# TG 23:0_18:1_18:1

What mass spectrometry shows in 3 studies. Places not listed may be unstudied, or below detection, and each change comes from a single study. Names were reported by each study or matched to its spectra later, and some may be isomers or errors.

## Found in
bulb (Allium sativum)  1 study
adrenal gland (Mus musculus)  1 study
brown adipose tissue (Mus musculus)  1 study
adipose tissue (Mus musculus)  1 study
fruit (Solanum lycopersicum)  1 study